# Sus scrofa RNASE10 (Inactive ribonuclease-like protein 10)

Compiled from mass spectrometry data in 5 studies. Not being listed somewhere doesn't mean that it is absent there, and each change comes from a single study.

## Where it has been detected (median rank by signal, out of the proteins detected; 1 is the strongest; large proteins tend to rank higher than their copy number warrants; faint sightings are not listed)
- sperm	#600 of 1800 (1 study)
- sperm	#720 of 1700 (1 study)

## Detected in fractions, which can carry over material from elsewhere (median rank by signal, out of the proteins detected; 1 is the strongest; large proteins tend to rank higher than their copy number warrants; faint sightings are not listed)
- seminal plasma, extracellular vesicles	#180 of 1200 (3 studies, 180 to 200)